## chaf1b – Chromatin assembly factor 1 subunit B in Danio rerio

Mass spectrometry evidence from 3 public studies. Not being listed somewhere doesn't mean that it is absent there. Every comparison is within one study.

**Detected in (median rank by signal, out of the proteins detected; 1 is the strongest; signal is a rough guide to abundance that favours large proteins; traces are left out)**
embryo	rank 960 of 3800 (1 study)
PAC2 cells	rank 2400 of 6400 (1 study)
larval trunk	rank 4000 of 6800 (1 study)

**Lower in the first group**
zebrafish PAC2 embryonic cell line cultured cells; day 14 (stationary phase) vs day 8 (exponential phase): 2.6-fold (n=4)
zebrafish PAC2 embryonic cell line cultured cells; day 28 (late stationary phase) vs day 4 (early exponential phase): 7.2-fold (n=3)
zebrafish PAC2 embryonic cell line cultured cells; day 18 (early stationary phase) vs day 7 (mid-exponential phase): 4.8-fold (n=3)